# Protein content of untreated human U937 promonocytic cells [1-291 of 6412]

U937 is a human histiocytic lymphoma line with promonocytic features, widely used as a model of monocytes. It is also the parental line from which the latently HIV-1-infected U1 clone was derived. Here uninfected, untreated cells grown in serum-containing medium were analysed as whole-cell lysates.

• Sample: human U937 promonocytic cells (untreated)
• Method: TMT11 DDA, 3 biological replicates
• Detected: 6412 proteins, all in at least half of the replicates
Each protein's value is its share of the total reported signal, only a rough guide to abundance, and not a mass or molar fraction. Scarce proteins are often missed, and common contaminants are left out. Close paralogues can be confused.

{"gene": "ENO1", "description": "Alpha-enolase", "abundance (ppm)": 8200}
{"gene": "GAPDH", "description": "Glyceraldehyde-3-phosphate dehydrogenase", "abundance (ppm)": 7700}
{"gene": "MYH9", "description": "Myosin-9", "abundance (ppm)": 6800}
{"gene": "EEF2", "description": "Elongation factor 2", "abundance (ppm)": 6500}
{"gene": "NCL", "description": "Nucleolin", "abundance (ppm)": 6300}
{"gene": "PGK1", "description": "Phosphoglycerate kinase 1", "abundance (ppm)": 6000}
{"gene": "HSPA8", "description": "Heat shock cognate 71 kDa protein", "abundance (ppm)": 5400}
{"gene": "ANXA6", "description": "Annexin A6", "abundance (ppm)": 4700}
{"gene": "STIP1", "description": "Stress-induced-phosphoprotein 1", "abundance (ppm)": 4700}
{"gene": "MSN", "description": "Moesin", "abundance (ppm)": 4400}
{"gene": "PKM", "description": "Pyruvate kinase PKM", "abundance (ppm)": 4200}
{"gene": "PRKDC", "description": "DNA-dependent protein kinase catalytic subunit", "abundance (ppm)": 4200}
{"gene": "HSPD1", "description": "60 kDa heat shock protein, mitochondrial", "abundance (ppm)": 4100}
{"gene": "ACTB", "description": "Actin, cytoplasmic 1", "abundance (ppm)": 4100}
{"gene": "HNRNPA2B1", "description": "Heterogeneous nuclear ribonucleoproteins A2/B1", "abundance (ppm)": 3800}
{"gene": "HSP90AA1", "description": "Heat shock protein HSP 90-alpha", "abundance (ppm)": 3600}
{"gene": "YARS1", "description": "Tyrosine--tRNA ligase, cytoplasmic", "abundance (ppm)": 3600}
{"gene": "ALDOA", "description": "Fructose-bisphosphate aldolase A", "abundance (ppm)": 3500}
{"gene": "NPM1", "description": "Nucleophosmin", "abundance (ppm)": 3500}
{"gene": "FASN", "description": "Fatty acid synthase", "abundance (ppm)": 3400}
{"gene": "HNRNPU", "description": "Heterogeneous nuclear ribonucleoprotein U", "abundance (ppm)": 3300}
{"gene": "PPIA", "description": "Peptidyl-prolyl cis-trans isomerase A", "abundance (ppm)": 3200}
{"gene": "HNRNPM", "description": "Heterogeneous nuclear ribonucleoprotein M", "abundance (ppm)": 3200}
{"gene": "HSPA9", "description": "Stress-70 protein, mitochondrial", "abundance (ppm)": 3100}
{"gene": "AHNAK", "description": "Neuroblast differentiation-associated protein AHNAK", "abundance (ppm)": 2900}
{"gene": "PDIA3", "description": "Protein disulfide-isomerase A3", "abundance (ppm)": 2800}
{"gene": "HNRNPA1", "description": "Heterogeneous nuclear ribonucleoprotein A1", "abundance (ppm)": 2800}
{"gene": "CCT2", "description": "T-complex protein 1 subunit beta", "abundance (ppm)": 2700}
{"gene": "P4HB", "description": "Protein disulfide-isomerase", "abundance (ppm)": 2700}
{"gene": "ATP5F1A", "description": "ATP synthase F(1) complex subunit alpha, mitochondrial", "abundance (ppm)": 2600}
{"gene": "CCT5", "description": "T-complex protein 1 subunit epsilon", "abundance (ppm)": 2600}
{"gene": "LMNB1", "description": "Lamin-B1", "abundance (ppm)": 2600}
{"gene": "CCT8", "description": "T-complex protein 1 subunit theta", "abundance (ppm)": 2600}
{"gene": "FLNA", "description": "Filamin-A", "abundance (ppm)": 2400}
{"gene": "DYNC1H1", "description": "Cytoplasmic dynein 1 heavy chain 1", "abundance (ppm)": 2400}
{"gene": "LRPPRC", "description": "Leucine-rich PPR motif-containing protein, mitochondrial", "abundance (ppm)": 2400}
{"gene": "HSP90B1", "description": "Endoplasmin", "abundance (ppm)": 2300}
{"gene": "EEF1A1", "description": "Elongation factor 1-alpha 1", "abundance (ppm)": 2300}
{"gene": "PA2G4", "description": "Proliferation-associated protein 2G4", "abundance (ppm)": 2300}
{"gene": "SSB", "description": "Lupus La protein", "abundance (ppm)": 2200}
{"gene": "LCP1", "description": "Plastin-2", "abundance (ppm)": 2200}
{"gene": "RPL3", "description": "Large ribosomal subunit protein uL3", "abundance (ppm)": 2200}
{"gene": "HSPA5", "description": "Endoplasmic reticulum chaperone BiP", "abundance (ppm)": 2200}
{"gene": "HSP90AB1", "description": "Heat shock protein HSP 90-beta", "abundance (ppm)": 2200}
{"gene": "HNRNPK", "description": "Heterogeneous nuclear ribonucleoprotein K", "abundance (ppm)": 2200}
{"gene": "EIF3A", "description": "Eukaryotic translation initiation factor 3 subunit A", "abundance (ppm)": 2200}
{"gene": "XRCC5", "description": "X-ray repair cross-complementing protein 5", "abundance (ppm)": 2200}
{"gene": "TCP1", "description": "T-complex protein 1 subunit alpha", "abundance (ppm)": 2100}
{"gene": "PCNA", "description": "Proliferating cell nuclear antigen", "abundance (ppm)": 2100}
{"gene": "TLN1", "description": "Talin-1", "abundance (ppm)": 2100}
{"gene": "CORO1A", "description": "Coronin-1A", "abundance (ppm)": 2100}
{"gene": "UBA1", "description": "Ubiquitin-like modifier-activating enzyme 1", "abundance (ppm)": 2100}
{"gene": "CFL1", "description": "Cofilin-1", "abundance (ppm)": 2000}
{"gene": "PFN1", "description": "Profilin-1", "abundance (ppm)": 2000}
{"gene": "HNRNPC", "description": "Heterogeneous nuclear ribonucleoproteins C1/C2", "abundance (ppm)": 2000}
{"gene": "CAP1", "description": "Adenylyl cyclase-associated protein 1", "abundance (ppm)": 2000}
{"gene": "ACLY", "description": "ATP-citrate synthase", "abundance (ppm)": 2000}
{"gene": "EPRS1", "description": "Bifunctional glutamate/proline--tRNA ligase", "abundance (ppm)": 2000}
{"gene": "CALR", "description": "Calreticulin", "abundance (ppm)": 2000}
{"gene": "HSPA4", "description": "Heat shock 70 kDa protein 4", "abundance (ppm)": 1900}
{"gene": "CCT7", "description": "T-complex protein 1 subunit eta", "abundance (ppm)": 1900}
{"gene": "KHSRP", "description": "Far upstream element-binding protein 2", "abundance (ppm)": 1900}
{"gene": "NOLC1", "description": "Nucleolar and coiled-body phosphoprotein 1", "abundance (ppm)": 1900}
{"gene": "CCT4", "description": "T-complex protein 1 subunit delta", "abundance (ppm)": 1900}
{"gene": "XRCC6", "description": "X-ray repair cross-complementing protein 6", "abundance (ppm)": 1800}
{"gene": "CCT3", "description": "T-complex protein 1 subunit gamma", "abundance (ppm)": 1800}
{"gene": "RPL4", "description": "Large ribosomal subunit protein uL4", "abundance (ppm)": 1800}
{"gene": "NONO", "description": "Non-POU domain-containing octamer-binding protein", "abundance (ppm)": 1800}
{"gene": "FKBP4", "description": "Peptidyl-prolyl cis-trans isomerase FKBP4", "abundance (ppm)": 1800}
{"gene": "CLTC", "description": "Clathrin heavy chain 1", "abundance (ppm)": 1800}
{"gene": "TALDO1", "description": "Transaldolase", "abundance (ppm)": 1800}
{"gene": "AK2", "description": "Adenylate kinase 2, mitochondrial", "abundance (ppm)": 1800}
{"gene": "STMN1", "description": "Stathmin", "abundance (ppm)": 1800}
{"gene": "TPI1", "description": "Triosephosphate isomerase", "abundance (ppm)": 1800}
{"gene": "LDHB", "description": "L-lactate dehydrogenase B chain", "abundance (ppm)": 1800}
{"gene": "RAN", "description": "GTP-binding nuclear protein Ran", "abundance (ppm)": 1800}
{"gene": "SLC3A2", "description": "Amino acid transporter heavy chain SLC3A2", "abundance (ppm)": 1800}
{"gene": "LDHA", "description": "L-lactate dehydrogenase A chain", "abundance (ppm)": 1800}
{"gene": "PARP1", "description": "Poly [ADP-ribose] polymerase 1", "abundance (ppm)": 1800}
{"gene": "RPL6", "description": "Large ribosomal subunit protein eL6", "abundance (ppm)": 1800}
{"gene": "PGD", "description": "6-phosphogluconate dehydrogenase, decarboxylating", "abundance (ppm)": 1700}
{"gene": "HSPH1", "description": "Heat shock protein 105 kDa", "abundance (ppm)": 1700}
{"gene": "PDCD6IP", "description": "Programmed cell death 6-interacting protein", "abundance (ppm)": 1700}
{"gene": "PPIB", "description": "Peptidyl-prolyl cis-trans isomerase B", "abundance (ppm)": 1700}
{"gene": "MTHFD1", "description": "C-1-tetrahydrofolate synthase, cytoplasmic", "abundance (ppm)": 1700}
{"gene": "MCM3", "description": "DNA replication licensing factor MCM3", "abundance (ppm)": 1600}
{"gene": "CCT6A", "description": "T-complex protein 1 subunit zeta", "abundance (ppm)": 1600}
{"gene": "ARHGDIB", "description": "Rho GDP-dissociation inhibitor 2", "abundance (ppm)": 1600}
{"gene": "EZR", "description": "Ezrin", "abundance (ppm)": 1600}
{"gene": "NUDC", "description": "Nuclear migration protein nudC", "abundance (ppm)": 1600}
{"gene": "SFPQ", "description": "Splicing factor, proline- and glutamine-rich", "abundance (ppm)": 1600}
{"gene": "MDH2", "description": "Malate dehydrogenase, mitochondrial", "abundance (ppm)": 1600}
{"gene": "RCC2", "description": "Protein RCC2", "abundance (ppm)": 1600}
{"gene": "RPS2", "description": "Small ribosomal subunit protein uS5", "abundance (ppm)": 1600}
{"gene": "HNRNPD", "description": "Heterogeneous nuclear ribonucleoprotein D0", "abundance (ppm)": 1600}
{"gene": "MDH1", "description": "Malate dehydrogenase, cytoplasmic", "abundance (ppm)": 1600}
{"gene": "DDB1", "description": "DNA damage-binding protein 1", "abundance (ppm)": 1600}
{"gene": "TPR", "description": "Nucleoprotein TPR", "abundance (ppm)": 1600}
{"gene": "TKT", "description": "Transketolase", "abundance (ppm)": 1500}
{"gene": "GARS1", "description": "Glycine--tRNA ligase", "abundance (ppm)": 1500}
{"gene": "RPS3A", "description": "Small ribosomal subunit protein eS1", "abundance (ppm)": 1500}
{"gene": "RPL7", "description": "Large ribosomal subunit protein uL30", "abundance (ppm)": 1500}
{"gene": "SND1", "description": "Staphylococcal nuclease domain-containing protein 1", "abundance (ppm)": 1500}
{"gene": "PHGDH", "description": "D-3-phosphoglycerate dehydrogenase", "abundance (ppm)": 1500}
{"gene": "SNRNP200", "description": "U5 small nuclear ribonucleoprotein 200 kDa helicase", "abundance (ppm)": 1500}
{"gene": "RPL5", "description": "Large ribosomal subunit protein uL18", "abundance (ppm)": 1500}
{"gene": "PRPF8", "description": "Pre-mRNA-processing-splicing factor 8", "abundance (ppm)": 1500}
{"gene": "WDR1", "description": "WD repeat-containing protein 1", "abundance (ppm)": 1500}
{"gene": "MATR3", "description": "Matrin-3", "abundance (ppm)": 1500}
{"gene": "HMGB1", "description": "High mobility group protein B1", "abundance (ppm)": 1500}
{"gene": "HNRNPA3", "description": "Heterogeneous nuclear ribonucleoprotein A3", "abundance (ppm)": 1500}
{"gene": "SUPT16H", "description": "FACT complex subunit SPT16", "abundance (ppm)": 1500}
{"gene": "ACTN4", "description": "Alpha-actinin-4", "abundance (ppm)": 1500}
{"gene": "PLEC", "description": "Plectin", "abundance (ppm)": 1500}
{"gene": "HNRNPL", "description": "Heterogeneous nuclear ribonucleoprotein L", "abundance (ppm)": 1400}
{"gene": "SMC2", "description": "Structural maintenance of chromosomes protein 2", "abundance (ppm)": 1400}
{"gene": "H2AC20", "description": "Histone H2A type 2-C", "abundance (ppm)": 1400}
{"gene": "ILF3", "description": "Interleukin enhancer-binding factor 3", "abundance (ppm)": 1400}
{"gene": "AARS1", "description": "Alanine--tRNA ligase, cytoplasmic", "abundance (ppm)": 1400}
{"gene": "NUMA1", "description": "Nuclear mitotic apparatus protein 1", "abundance (ppm)": 1400}
{"gene": "VCP", "description": "Transitional endoplasmic reticulum ATPase", "abundance (ppm)": 1400}
{"gene": "TUFM", "description": "Elongation factor Tu, mitochondrial", "abundance (ppm)": 1400}
{"gene": "SF3B1", "description": "Splicing factor 3B subunit 1", "abundance (ppm)": 1400}
{"gene": "ATP5F1B", "description": "ATP synthase F(1) complex subunit beta, mitochondrial", "abundance (ppm)": 1400}
{"gene": "SMC1A", "description": "Structural maintenance of chromosomes protein 1A", "abundance (ppm)": 1400}
{"gene": "TPP2", "description": "Tripeptidyl-peptidase 2", "abundance (ppm)": 1400}
{"gene": "EEF1G", "description": "Elongation factor 1-gamma", "abundance (ppm)": 1400}
{"gene": "DDX46", "description": "Probable ATP-dependent RNA helicase DDX46", "abundance (ppm)": 1400}
{"gene": "KARS1", "description": "Lysine--tRNA ligase", "abundance (ppm)": 1300}
{"gene": "CAT", "description": "Catalase", "abundance (ppm)": 1300}
{"gene": "RPL7A", "description": "Large ribosomal subunit protein eL8", "abundance (ppm)": 1300}
{"gene": "RPL8", "description": "Large ribosomal subunit protein uL2", "abundance (ppm)": 1300}
{"gene": "RPL15", "description": "Large ribosomal subunit protein eL15", "abundance (ppm)": 1300}
{"gene": "PDIA4", "description": "Protein disulfide-isomerase A4", "abundance (ppm)": 1300}
{"gene": "GPI", "description": "Glucose-6-phosphate isomerase", "abundance (ppm)": 1300}
{"gene": "SHMT2", "description": "Serine hydroxymethyltransferase, mitochondrial", "abundance (ppm)": 1300}
{"gene": "RPS19", "description": "Small ribosomal subunit protein eS19", "abundance (ppm)": 1300}
{"gene": "EEF1B2", "description": "Elongation factor 1-beta", "abundance (ppm)": 1300}
{"gene": "PRDX1", "description": "Peroxiredoxin-1", "abundance (ppm)": 1300}
{"gene": "DHX9", "description": "ATP-dependent RNA helicase A", "abundance (ppm)": 1300}
{"gene": "RACK1", "description": "Small ribosomal subunit protein RACK1", "abundance (ppm)": 1300}
{"gene": "DDX5", "description": "Probable ATP-dependent RNA helicase DDX5", "abundance (ppm)": 1300}
{"gene": "HSPE1", "description": "10 kDa heat shock protein, mitochondrial", "abundance (ppm)": 1300}
{"gene": "RPS7", "description": "Small ribosomal subunit protein eS7", "abundance (ppm)": 1300}
{"gene": "PTMA", "description": "Prothymosin alpha", "abundance (ppm)": 1300}
{"gene": "YWHAE", "description": "14-3-3 protein epsilon", "abundance (ppm)": 1200}
{"gene": "CAND1", "description": "Cullin-associated NEDD8-dissociated protein 1", "abundance (ppm)": 1200}
{"gene": "RPS4X", "description": "Small ribosomal subunit protein eS4, X isoform", "abundance (ppm)": 1200}
{"gene": "PARK7", "description": "Parkinson disease protein 7", "abundance (ppm)": 1200}
{"gene": "SF3B3", "description": "Splicing factor 3B subunit 3", "abundance (ppm)": 1200}
{"gene": "SMC3", "description": "Structural maintenance of chromosomes protein 3", "abundance (ppm)": 1200}
{"gene": "GART", "description": "Trifunctional purine biosynthetic protein adenosine-3", "abundance (ppm)": 1200}
{"gene": "TRIM28", "description": "Transcription intermediary factor 1-beta", "abundance (ppm)": 1200}
{"gene": "SYNCRIP", "description": "Heterogeneous nuclear ribonucleoprotein Q", "abundance (ppm)": 1200}
{"gene": "SMC4", "description": "Structural maintenance of chromosomes protein 4", "abundance (ppm)": 1200}
{"gene": "ACAT1", "description": "Acetyl-CoA acetyltransferase, mitochondrial", "abundance (ppm)": 1200}
{"gene": "KPNB1", "description": "Importin subunit beta-1", "abundance (ppm)": 1200}
{"gene": "PGAM1", "description": "Phosphoglycerate mutase 1", "abundance (ppm)": 1100}
{"gene": "EIF4G1", "description": "Eukaryotic translation initiation factor 4 gamma 1", "abundance (ppm)": 1100}
{"gene": "RPL13", "description": "Large ribosomal subunit protein eL13", "abundance (ppm)": 1100}
{"gene": "LMNB2", "description": "Lamin-B2", "abundance (ppm)": 1100}
{"gene": "MCM4", "description": "DNA replication licensing factor MCM4", "abundance (ppm)": 1100}
{"gene": "HNRNPUL2", "description": "Heterogeneous nuclear ribonucleoprotein U-like protein 2", "abundance (ppm)": 1100}
{"gene": "IQGAP1", "description": "Ras GTPase-activating-like protein IQGAP1", "abundance (ppm)": 1100}
{"gene": "PAICS", "description": "Bifunctional phosphoribosylaminoimidazole carboxylase/phosphoribosylaminoimidazole succinocarboxamide synthetase", "abundance (ppm)": 1100}
{"gene": "MACF1", "description": "Microtubule-actin cross-linking factor 1, isoforms 1/2/3/4/5", "abundance (ppm)": 1100}
{"gene": "HUWE1", "description": "E3 ubiquitin-protein ligase HUWE1", "abundance (ppm)": 1100}
{"gene": "TBCA", "description": "Tubulin-specific chaperone A", "abundance (ppm)": 1100}
{"gene": "YWHAZ", "description": "14-3-3 protein zeta/delta", "abundance (ppm)": 1100}
{"gene": "DDX3X", "description": "ATP-dependent RNA helicase DDX3X", "abundance (ppm)": 1100}
{"gene": "LAP3", "description": "Cytosol aminopeptidase", "abundance (ppm)": 1100}
{"gene": "RPL13A", "description": "Large ribosomal subunit protein uL13", "abundance (ppm)": 1100}
{"gene": "CAD", "description": "Multifunctional protein CAD", "abundance (ppm)": 1100}
{"gene": "SOD1", "description": "Superoxide dismutase [Cu-Zn]", "abundance (ppm)": 1100}
{"gene": "RPS3", "description": "Small ribosomal subunit protein uS3", "abundance (ppm)": 1100}
{"gene": "IPO5", "description": "Importin-5", "abundance (ppm)": 1100}
{"gene": "TARS1", "description": "Threonine--tRNA ligase 1, cytoplasmic", "abundance (ppm)": 1100}
{"gene": "HMGB2", "description": "High mobility group protein B2", "abundance (ppm)": 1100}
{"gene": "MCM2", "description": "DNA replication licensing factor MCM2", "abundance (ppm)": 1100}
{"gene": "EIF3B", "description": "Eukaryotic translation initiation factor 3 subunit B", "abundance (ppm)": 1100}
{"gene": "MCM7", "description": "DNA replication licensing factor MCM7", "abundance (ppm)": 1000}
{"gene": "EIF5B", "description": "Eukaryotic translation initiation factor 5B", "abundance (ppm)": 1000}
{"gene": "ABCE1", "description": "ATP-binding cassette sub-family E member 1", "abundance (ppm)": 1000}
{"gene": "MPO", "description": "Myeloperoxidase", "abundance (ppm)": 1000}
{"gene": "DDX21", "description": "Nucleolar RNA helicase 2", "abundance (ppm)": 1000}
{"gene": "GCN1", "description": "Stalled ribosome sensor GCN1", "abundance (ppm)": 1000}
{"gene": "PRDX3", "description": "Thioredoxin-dependent peroxide reductase, mitochondrial", "abundance (ppm)": 1000}
{"gene": "IMMT", "description": "MICOS complex subunit MIC60", "abundance (ppm)": 1000}
{"gene": "SF3B2", "description": "Splicing factor 3B subunit 2", "abundance (ppm)": 1000}
{"gene": "GDI2", "description": "Rab GDP dissociation inhibitor beta", "abundance (ppm)": 1000}
{"gene": "EIF4B", "description": "Eukaryotic translation initiation factor 4B", "abundance (ppm)": 1000}
{"gene": "VARS1", "description": "Valine--tRNA ligase", "abundance (ppm)": 1000}
{"gene": "RPS9", "description": "Small ribosomal subunit protein uS4", "abundance (ppm)": 1000}
{"gene": "ACTC1", "description": "Actin, alpha cardiac muscle 1", "abundance (ppm)": 1000}
{"gene": "RPL23A", "description": "Large ribosomal subunit protein uL23", "abundance (ppm)": 990}
{"gene": "HADHA", "description": "Trifunctional enzyme subunit alpha, mitochondrial", "abundance (ppm)": 990}
{"gene": "THRAP3", "description": "Thyroid hormone receptor-associated protein 3", "abundance (ppm)": 990}
{"gene": "IMPDH2", "description": "Inosine-5'-monophosphate dehydrogenase 2", "abundance (ppm)": 990}
{"gene": "LARS1", "description": "Leucine--tRNA ligase, cytoplasmic", "abundance (ppm)": 990}
{"gene": "CLIC1", "description": "Chloride intracellular channel protein 1", "abundance (ppm)": 980}
{"gene": "NNT", "description": "NAD(P) transhydrogenase, mitochondrial", "abundance (ppm)": 980}
{"gene": "PPA1", "description": "Inorganic pyrophosphatase", "abundance (ppm)": 970}
{"gene": "ST13", "description": "Hsc70-interacting protein", "abundance (ppm)": 970}
{"gene": "EIF3C", "description": "Eukaryotic translation initiation factor 3 subunit C", "abundance (ppm)": 960}
{"gene": "SRSF3", "description": "Serine/arginine-rich splicing factor 3", "abundance (ppm)": 960}
{"gene": "CDC37", "description": "Hsp90 co-chaperone Cdc37", "abundance (ppm)": 960}
{"gene": "RPL10A", "description": "Large ribosomal subunit protein uL1", "abundance (ppm)": 960}
{"gene": "RANBP1", "description": "Ran-specific GTPase-activating protein", "abundance (ppm)": 960}
{"gene": "EFTUD2", "description": "116 kDa U5 small nuclear ribonucleoprotein component", "abundance (ppm)": 960}
{"gene": "GANAB", "description": "Neutral alpha-glucosidase AB", "abundance (ppm)": 950}
{"gene": "NASP", "description": "Nuclear autoantigenic sperm protein", "abundance (ppm)": 940}
{"gene": "DIAPH1", "description": "Protein diaphanous homolog 1", "abundance (ppm)": 940}
{"gene": "PSMD3", "description": "26S proteasome non-ATPase regulatory subunit 3", "abundance (ppm)": 930}
{"gene": "CS", "description": "Citrate synthase, mitochondrial", "abundance (ppm)": 920}
{"gene": "PSAT1", "description": "Phosphoserine aminotransferase", "abundance (ppm)": 920}
{"gene": "RPS11", "description": "Small ribosomal subunit protein uS17", "abundance (ppm)": 920}
{"gene": "PGM2", "description": "Phosphopentomutase", "abundance (ppm)": 920}
{"gene": "TPT1", "description": "Translationally-controlled tumor protein", "abundance (ppm)": 920}
{"gene": "RPL21", "description": "Large ribosomal subunit protein eL21", "abundance (ppm)": 920}
{"gene": "PEBP1", "description": "Phosphatidylethanolamine-binding protein 1", "abundance (ppm)": 920}
{"gene": "MCM6", "description": "DNA replication licensing factor MCM6", "abundance (ppm)": 910}
{"gene": "PRDX6", "description": "Peroxiredoxin-6", "abundance (ppm)": 910}
{"gene": "SPTBN1", "description": "Spectrin beta chain, non-erythrocytic 1", "abundance (ppm)": 910}
{"gene": "ARHGDIA", "description": "Rho GDP-dissociation inhibitor 1", "abundance (ppm)": 900}
{"gene": "DHX15", "description": "ATP-dependent RNA helicase DHX15", "abundance (ppm)": 900}
{"gene": "CACYBP", "description": "Calcyclin-binding protein", "abundance (ppm)": 900}
{"gene": "RPL35", "description": "Large ribosomal subunit protein uL29", "abundance (ppm)": 900}
{"gene": "PRKCSH", "description": "Glucosidase 2 subunit beta", "abundance (ppm)": 900}
{"gene": "PSMD2", "description": "26S proteasome non-ATPase regulatory subunit 2", "abundance (ppm)": 890}
{"gene": "DUT", "description": "Deoxyuridine 5'-triphosphate nucleotidohydrolase, mitochondrial", "abundance (ppm)": 890}
{"gene": "COPA", "description": "Coatomer subunit alpha", "abundance (ppm)": 890}
{"gene": "PYGL", "description": "Glycogen phosphorylase, liver form", "abundance (ppm)": 890}
{"gene": "CSDE1", "description": "Cold shock domain-containing protein E1", "abundance (ppm)": 880}
{"gene": "SLC25A3", "description": "Solute carrier family 25 member 3", "abundance (ppm)": 860}
{"gene": "HYOU1", "description": "Hypoxia up-regulated protein 1", "abundance (ppm)": 860}
{"gene": "CSE1L", "description": "Exportin-2", "abundance (ppm)": 860}
{"gene": "RPLP0", "description": "Large ribosomal subunit protein uL10", "abundance (ppm)": 850}
{"gene": "H4C1", "description": "Histone H4", "abundance (ppm)": 850}
{"gene": "PTBP1", "description": "Polypyrimidine tract-binding protein 1", "abundance (ppm)": 850}
{"gene": "SF3A1", "description": "Splicing factor 3A subunit 1", "abundance (ppm)": 850}
{"gene": "RPS10", "description": "Small ribosomal subunit protein eS10", "abundance (ppm)": 830}
{"gene": "DNMT1", "description": "DNA (cytosine-5)-methyltransferase 1", "abundance (ppm)": 820}
{"gene": "CBX3", "description": "Chromobox protein homolog 3", "abundance (ppm)": 820}
{"gene": "MCM5", "description": "DNA replication licensing factor MCM5", "abundance (ppm)": 820}
{"gene": "MYCBP2", "description": "E3 ubiquitin-protein ligase MYCBP2", "abundance (ppm)": 820}
{"gene": "TRAP1", "description": "Heat shock protein 75 kDa, mitochondrial", "abundance (ppm)": 820}
{"gene": "RPL11", "description": "Large ribosomal subunit protein uL5", "abundance (ppm)": 820}
{"gene": "LONP1", "description": "Lon protease homolog, mitochondrial", "abundance (ppm)": 810}
{"gene": "SERBP1", "description": "SERPINE1 mRNA-binding protein 1", "abundance (ppm)": 810}
{"gene": "EIF2S1", "description": "Eukaryotic translation initiation factor 2 subunit 1", "abundance (ppm)": 810}
{"gene": "COX4I1", "description": "Cytochrome c oxidase subunit 4 isoform 1, mitochondrial", "abundance (ppm)": 810}
{"gene": "PLEK", "description": "Pleckstrin", "abundance (ppm)": 810}
{"gene": "MKI67", "description": "Proliferation marker protein Ki-67", "abundance (ppm)": 810}
{"gene": "RAD50", "description": "DNA repair protein RAD50", "abundance (ppm)": 800}
{"gene": "SLC25A5", "description": "ADP/ATP translocase 2", "abundance (ppm)": 800}
{"gene": "DDX1", "description": "ATP-dependent RNA helicase DDX1", "abundance (ppm)": 800}
{"gene": "FARSB", "description": "Phenylalanine--tRNA ligase beta subunit", "abundance (ppm)": 800}
{"gene": "NPEPPS", "description": "Puromycin-sensitive aminopeptidase", "abundance (ppm)": 800}
{"gene": "RPLP2", "description": "Large ribosomal subunit protein P2", "abundance (ppm)": 800}
{"gene": "FLNB", "description": "Filamin-B", "abundance (ppm)": 800}
{"gene": "CKAP5", "description": "Cytoskeleton-associated protein 5", "abundance (ppm)": 800}
{"gene": "DNAJC7", "description": "DnaJ homolog subfamily C member 7", "abundance (ppm)": 800}
{"gene": "XPO1", "description": "Exportin-1", "abundance (ppm)": 800}
{"gene": "LRRC59", "description": "Leucine-rich repeat-containing protein 59", "abundance (ppm)": 790}
{"gene": "IARS1", "description": "Isoleucine--tRNA ligase, cytoplasmic", "abundance (ppm)": 790}
{"gene": "SARS1", "description": "Serine--tRNA ligase, cytoplasmic", "abundance (ppm)": 780}
{"gene": "RPS8", "description": "Small ribosomal subunit protein eS8", "abundance (ppm)": 780}
{"gene": "HK1", "description": "Hexokinase-1", "abundance (ppm)": 770}
{"gene": "RPA1", "description": "Replication protein A 70 kDa DNA-binding subunit", "abundance (ppm)": 770}
{"gene": "PRPF19", "description": "Pre-mRNA-processing factor 19", "abundance (ppm)": 770}
{"gene": "SRRT", "description": "Serrate RNA effector molecule homolog", "abundance (ppm)": 770}
{"gene": "PSMD11", "description": "26S proteasome non-ATPase regulatory subunit 11", "abundance (ppm)": 760}
{"gene": "AHCY", "description": "Adenosylhomocysteinase", "abundance (ppm)": 760}
{"gene": "RPS12", "description": "Small ribosomal subunit protein eS12", "abundance (ppm)": 760}
{"gene": "RPS16", "description": "Small ribosomal subunit protein uS9", "abundance (ppm)": 760}
{"gene": "ILF2", "description": "Interleukin enhancer-binding factor 2", "abundance (ppm)": 760}
{"gene": "PFKP", "description": "ATP-dependent 6-phosphofructokinase, platelet type", "abundance (ppm)": 760}
{"gene": "VDAC1", "description": "Non-selective voltage-gated ion channel VDAC1", "abundance (ppm)": 760}
{"gene": "RPS5", "description": "Small ribosomal subunit protein uS7", "abundance (ppm)": 760}
{"gene": "RPL34", "description": "Large ribosomal subunit protein eL34", "abundance (ppm)": 760}
{"gene": "SRSF1", "description": "Serine/arginine-rich splicing factor 1", "abundance (ppm)": 760}
{"gene": "RUVBL2", "description": "RuvB-like 2", "abundance (ppm)": 760}
{"gene": "IDH1", "description": "Isocitrate dehydrogenase [NADP] cytoplasmic", "abundance (ppm)": 760}
{"gene": "LGALS1", "description": "Galectin-1", "abundance (ppm)": 760}
{"gene": "RPL28", "description": "Large ribosomal subunit protein eL28", "abundance (ppm)": 750}
{"gene": "CANX", "description": "Calnexin", "abundance (ppm)": 750}
{"gene": "HNRNPA0", "description": "Heterogeneous nuclear ribonucleoprotein A0", "abundance (ppm)": 750}
{"gene": "RPN1", "description": "Dolichyl-diphosphooligosaccharide--protein glycosyltransferase subunit 1", "abundance (ppm)": 750}
{"gene": "IDH3A", "description": "Isocitrate dehydrogenase [NAD] subunit alpha, mitochondrial", "abundance (ppm)": 750}
{"gene": "MAT2A", "description": "S-adenosylmethionine synthase isoform type-2", "abundance (ppm)": 750}
{"gene": "STRAP", "description": "Serine-threonine kinase receptor-associated protein", "abundance (ppm)": 740}

Glycolytic enzymes, translation factors, heat shock proteins and ribonucleoproteins dominate the top of the list. The replication protein PCNA and the nuclear lamina protein lamin-B1 rank among the abundant proteins, consistent with a proliferating culture. Leukocyte markers such as plastin-2 and coronin-1A are also prominent.